EHD1, EH domain containing 1, Sus scrofa

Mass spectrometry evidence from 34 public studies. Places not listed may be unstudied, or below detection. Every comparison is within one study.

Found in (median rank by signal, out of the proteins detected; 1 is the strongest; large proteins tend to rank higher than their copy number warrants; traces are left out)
• left ventricle: no. 450 of 5000 (1 study)
• right ventricle: no. 470 of 5000 (1 study)
• left atrium: no. 490 of 5200 (1 study)
• longissimus dorsi muscle: no. 480 of 5100 (1 study)
• right atrium: no. 560 of 5200 (1 study)
• anterior pituitary cells: no. 620 of 6400 (1 study)
• jejunum: no. 460 of 3500 (1 study)
• kidney: no. 460 of 3300 (1 study)
• lung lower lobe: no. 490 of 3200 (1 study)
• lung: no. 580 of 4200 (2 studies, 530 to 630)
• airway leukocytes: no. 470 of 2400 (1 study)
• lung upper lobe: no. 520 of 2900 (1 study)
• artery: no. 470 of 2100 (1 study)
• endometrium: no. 760 of 5100 (1 study)
• IPEC-J2 cells: no. 480 of 2000 (1 study)
• caudate nucleus: no. 780 of 5100 (1 study)
• lung: no. 740 of 4600 (1 study)
• small intestine submucosa: no. 410 of 1300 (1 study)
• ileum: no. 690 of 3300 (1 study)
• proximal colon: no. 730 of 3500 (1 study)
• stomach pylorus: no. 700 of 3000 (1 study)
• IPEC-J2 cells (Sus scrofa with Salmonella enterica): no. 590 of 2100 (1 study)
• skeletal muscle: no. 580 of 1900 (2 studies, 370 to 780)
• jejunum: no. 490 of 1300 (1 study)
• cerebral cortex: no. 950 of 4600 (1 study)
• stomach fundus: no. 700 of 2400 (1 study)
• jejunum (Sus scrofa domesticus with Porcine epidemic diarrhea virus): no. 550 of 1300 (1 study)
• breast: no. 730 of 2200 (1 study)
• heart left ventricle: no. 770 of 2400 (2 studies, 740 to 810)
• heart: no. 590 of 1400 (1 study)
• pancreatic ductal organoids: no. 1600 of 8300 (1 study)
• fermented sausage (Sus scrofa with Lactococcus lactis): no. 860 of 1900 (1 study)
• cecum: no. 1200 of 3500 (1 study)
• peripheral blood mononuclear cells: no. 1100 of 2800 (1 study)
• liver: no. 1300 of 3700 (2 studies, 1100 to 1500)
• duodenum: no. 1200 of 3500 (1 study)
• granulosa cells: no. 1300 of 3700 (2 studies, 560 to 2000)
• vocal fold: no. 890 of 1600 (1 study)
• distal colon: no. 1300 of 3200 (1 study)
• pancreas: no. 2000 of 6500 (2 studies, 1800 to 2100)
• heart: no. 1300 of 2400 (1 study)
• pituitary gland: no. 2100 of 6400 (1 study)

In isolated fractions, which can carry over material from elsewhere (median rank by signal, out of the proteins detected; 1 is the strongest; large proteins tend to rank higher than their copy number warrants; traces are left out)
• seminal plasma, extracellular vesicles: no. 250 of 1700 (3 studies, 210 to 510)
• gastric parietal cells, tubulovesicles: no. 420 of 2400 (1 study)
• gastric parietal cells, stimulation-associated vesicles: no. 460 of 2400 (1 study)
• artery, decellularized extracellular matrix: no. 480 of 2400 (1 study)

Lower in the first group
• longissimus dorsi muscle of large-body Lijiang pigs; 6 months vs 0 months old, large-body Lijiang pigs: 1.6x (n=3)